Transgelin-2 (Tagln2) in Rattus norvegicus

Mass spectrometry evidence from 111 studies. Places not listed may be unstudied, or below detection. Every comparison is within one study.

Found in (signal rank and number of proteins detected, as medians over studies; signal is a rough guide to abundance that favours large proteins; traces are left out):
• glomerulus | no. 27 of 6200 (1 study)
• bone marrow mesenchymal stromal cells | no. 39 of 7300 (1 study)
• Sertoli cells | no. 31 of 4400 (1 study)
• INS-1 832/13 cells | no. 38 of 3200 (1 study)
• lung | no. 55 of 5100 (3 studies, 21 to 57)
• cardiac fibroblasts | no. 45 of 2800 (1 study)
• spleen | no. 48 of 2600 (1 study)
• astrocytes | no. 54 of 2200 (2 studies, 42 to 65)
• cultured neuronal cells | no. 91 of 6300 (1 study)
• PC12 cells | no. 99 of 3600 (3 studies, 63 to 100)
• NR8383 macrophages | no. 61 of 1300 (1 study)
• kidney tubules | no. 140 of 5900 (1 study)
• cardiomyocytes | no. 120 of 3500 (4 studies, 74 to 480)
• INS-1E cells | no. 160 of 6300 (2 studies, 61 to 260)
• submandibular gland | no. 140 of 4700 (1 study)
• C6 cells | no. 71 of 1100 (2 studies, 56 to 86)
• cardiomyocyte-neuron co-culture | no. 140 of 2500 (1 study)
• NR8383 cells | no. 170 of 3700 (2 studies, 62 to 280)
• periodontal ligament | no. 41 of 190 (1 study)
• bronchoalveolar lavage fluid | no. 66 of 470 (1 study)
• prostate | no. 200 of 3900 (1 study)
• colon | no. 140 of 1800 (1 study)
• ovary | no. 180 of 2400 (1 study)
• right atrium | no. 350 of 5700 (1 study)
• left atrium | no. 350 of 5600 (1 study)
• ependymal cells | no. 160 of 1100 (1 study)
• heart ventricle | no. 260 of 2100 (1 study)
• kidney | no. 360 of 4000 (6 studies, 230 to 460)
• primitive heart tube | no. 480 of 7100 (1 study)
• heart left ventricle | no. 370 of 3300 (5 studies, 290 to 670)
• left ventricle | no. 480 of 5400 (1 study)
• atrial cardiomyocytes | no. 450 of 4400 (1 study)
• thymus | no. 450 of 3800 (1 study)
• liver microtissues | no. 220 of 880 (1 study)
• skeletal muscle | no. 400 of 2600 (2 studies, 390 to 410)
• right ventricle | no. 460 of 3200 (2 studies)
• muscle | no. 330 of 1400 (1 study)
• cerebral cortex | no. 560 of 3900 (1 study)
• heart primordium | no. 770 of 7200 (1 study)
• cochlea | no. 410 of 2000 (1 study)
• INS-1 cells | no. 690 of 5000 (1 study)
• heart | no. 550 of 2100 (13 studies, middle half 350 to 620)
• skin | no. 360 of 780 (1 study)
• trigeminal ganglion | no. 960 of 4800 (1 study)
• testis | no. 770 of 3000 (4 studies, 340 to 1300)
• plantaris muscle | no. 470 of 1100 (1 study)
• biotube graft | no. 600 of 1600 (1 study)
• liver | no. 890 of 3300 (12 studies, middle half 740 to 1100)
• neurointermediate lobe of pituitary | no. 1300 of 7400 (2 studies, 1100 to 1600)
• spinal cord | no. 1500 of 6200 (3 studies, 460 to 2200)
• frontal cortex | no. 1400 of 5800 (2 studies, 1100 to 1800)
• cerebellum molecular layer | no. 1500 of 5100 (1 study)
• cerebrospinal fluid | no. 660 of 990 (1 study)
• R28 cells | no. 1400 of 4200 (1 study)
• cerebellar white matter | no. 1500 of 4900 (1 study)
• brain | no. 1200 of 3000 (8 studies, middle half 1100 to 1400)
• medial prefrontal cortex | no. 1800 of 4500 (1 study)
• urine | no. 1200 of 1900 (1 study)
• primary hepatocytes | no. 1200 of 2200 (1 study)
• spinal dorsal horn | no. 1100 of 1700 (1 study)
• lateral septum | no. 1700 of 3800 (1 study)
• visual cortex | no. 1200 of 1900 (1 study)
• hippocampus | no. 2200 of 4600 (8 studies, middle half 1500 to 2700)
• neocortex | no. 2000 of 3300 (1 study)
• nucleus accumbens | no. 3000 of 5900 (2 studies, 1800 to 4200)
• medial amygdala | no. 2800 of 4500 (1 study)
• cortical neurons | no. 2900 of 4700 (1 study)

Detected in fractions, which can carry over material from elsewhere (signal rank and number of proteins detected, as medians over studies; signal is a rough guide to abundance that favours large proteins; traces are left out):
• INS-1E cells, cytoplasm | no. 76 of 6800 (1 study)
• precision-cut lung slices, culture medium | no. 33 of 220 (1 study)
• cardiomyocytes, membranes and myofilaments | no. 89 of 1500 (1 study)
• PC12 cells, culture medium | no. 110 of 1600 (2 studies, 96 to 130)
• cultured neuronal cells, culture medium | no. 160 of 2900 (1 study)
• juxtamedullary renal cortex, depleted of abundant proteins | no. 120 of 1500 (1 study)
• outer renal cortex, depleted of abundant proteins | no. 120 of 1500 (1 study)
• C6 cells, culture medium | no. 99 of 630 (1 study)
• NR8383 cells, culture medium | no. 96 of 450 (1 study)
• right ventricle, mitochondria | no. 260 of 2500 (1 study)
• NR8383 macrophages, culture medium | no. 140 of 540 (1 study)
• L6 myoblasts, membranes | no. 1200 of 6200 (1 study)
• frontal cortex, synaptosomes | no. 1900 of 6700 (1 study)

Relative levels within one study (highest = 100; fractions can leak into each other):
• lung 100, spleen 64, heart 26, kidney 25, down to brain 2
• lung 100, kidney 25, skeletal muscle 17, testis 4
• tumor cell spheroids 100, microvascular fragment spheroids 42, angiotumoroids 28
• fractions of INS-1E cells: cytoplasm 100, whole 26, membranes 1, nucleus 1

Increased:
• right cerebral cortex of adult rats; MCAO with 7 days reperfusion vs sham: 2.1× (n=4)
• right cerebral cortex of adult rats; MCAO with 14 days reperfusion vs sham: 1.8× (n=4)
• heart tissue of rats; myocardial infarction vs sham operation, 15 days after operation: 2.2× (n=3)
• heart tissue of rats; 15 days vs day of myocardial infarction, untreated: 1.6× (n=3)
• hippocampus of young (1.5-month-old) male rats; NHE6 knockout vs wild type: 1.5× (n=7)
• hippocampus of 8.5-month-old male rats; NHE6 knockout vs wild type: 2× (n=7)
• neonatal rat ventricular myocytes in culture; Tbx18 transduction vs GFP transduction: 2× (n=5)

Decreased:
• angiotumoroids of primary rat breast tumor cells co-cultured with adipose-derived microvascular fragments in low-attachment culture vs spheroids of primary rat breast tumor cells grown in low-attachment culture; angiotumoroid (tumor cells plus microvascular fragments) vs tumor cell spheroid: 3× (n=4)
• colonic epithelial cells isolated from male Wistar Munich rats; bile acid diet (1% w/w, 10 days) vs control diet: 1.3× (n=5)
• membrane-enriched fraction of rat L6 myoblast cell line differentiated into myotubes; 3 days of differentiation vs undifferentiated myoblasts: 1.6× (n=3)
• membrane-enriched fraction of rat L6 myoblast cell line differentiated into myotubes; 7-day myotubes vs undifferentiated myoblasts: 2× (n=3)
• primary cells from DMBA-induced mammary tumours of female Wistar rats, expanded in culture; 3D spheroid culture vs 2D monolayer culture: 1.6× (n=5)

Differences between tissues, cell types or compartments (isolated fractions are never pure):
• Rattus norvegicus; brain vs liver: 1.8× lower (n=3)
• Rattus norvegicus; C6 glioma cells vs astrocytes: 1.7× lower (n=11)
• Rattus norvegicus; cardiac fibroblasts vs cardiomyocytes: 1.6× higher (n=3)
• Rattus norvegicus INS-1E cells; cytoplasm vs total lysate: 2.5× higher (n=3)
• Rattus norvegicus INS-1E cells; membrane fraction vs total lysate: 39× lower (n=3)
• Rattus norvegicus INS-1E cells; nucleus vs total lysate: 34× lower (n=3)
• Rattus norvegicus; kidney vs lung: 3.6× lower (n=8, technical repeats)
• Rattus norvegicus; kidney vs liver: 2.3× higher (n=3)
• Rattus norvegicus; tubules vs glomeruli, after ex vivo perifusion: 2.3× lower (n=3)
• Rattus norvegicus; liver vs brain: 2.5× higher (n=8, technical repeats)
• Rattus norvegicus; lung vs kidney: 3.7× higher (n=4)
• Rattus norvegicus; skeletal muscle vs liver, both fresh frozen: 1.8× higher (n=4)
• Rattus norvegicus; testis vs kidney: 6.1× lower (n=4)

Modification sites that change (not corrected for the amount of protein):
• S163 phosphorylation (Q5XFX0): differentiated rat L6 myotubes; DNP vs untreated: 2.9× higher (n=4)
• S163 phosphorylation (Q5XFX0): differentiated rat L6 myotubes; aripiprazole vs untreated: 6.5× higher (n=4)
• S163 phosphorylation (Q5XFX0): differentiated rat L6 myotubes; AICAR and A-769662 vs untreated: 2.1× higher (n=3)
• S163 phosphorylation (Q5XFX0): differentiated rat L6 myotubes; hyperosmotic stress vs untreated: 2.4× higher (n=3)